Syntaxin-binding protein 5 (STXBP5) in Bos taurus [A0A3Q1LKT6]

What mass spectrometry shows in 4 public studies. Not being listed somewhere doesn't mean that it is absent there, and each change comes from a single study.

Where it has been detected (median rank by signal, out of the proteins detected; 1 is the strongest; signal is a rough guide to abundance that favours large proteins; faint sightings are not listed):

arcuate nucleus — rank 1500 of 4300 (1 study)
anterior pituitary — rank 1500 of 3800 (1 study)
granulosa cells — rank 2500 of 4100 (1 study)

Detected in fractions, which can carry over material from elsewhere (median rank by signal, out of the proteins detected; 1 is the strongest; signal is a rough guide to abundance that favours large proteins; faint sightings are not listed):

rod outer segments, membranes — rank 630 of 2900 (1 study)